**Helicobacter pylori groEL – Chaperonin GroEL**

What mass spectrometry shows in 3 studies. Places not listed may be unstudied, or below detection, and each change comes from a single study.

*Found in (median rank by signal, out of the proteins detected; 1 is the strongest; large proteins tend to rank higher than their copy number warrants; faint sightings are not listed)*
* cultured cells [#7 of 1100 (3 studies, 4 to 28)]

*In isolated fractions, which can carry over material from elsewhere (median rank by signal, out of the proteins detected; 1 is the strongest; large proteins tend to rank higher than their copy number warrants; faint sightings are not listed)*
* cultured cells, shaving supernatant [#1 of 800 (1 study)]

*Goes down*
* shaving supernatant of live Helicobacter pylori strain J99 cells; trypsin shaving vs no trypsin, 10 min, unfixed cells: 1.6-fold (n=4)

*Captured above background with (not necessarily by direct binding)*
* avidin pull-downs of probe-labelled Helicobacter pylori 26695 cells; Metro-P1 probe pull-down vs DMSO: 2-fold (n=3)
* avidin pull-downs of probe-labelled Helicobacter pylori 26695 cells; Metro-P2 probe pull-down vs DMSO: 2-fold (n=3)
* avidin pull-downs of probe-labelled Helicobacter pylori 26695 cells; Metro-P3 probe pull-down vs DMSO: 2.2-fold (n=2)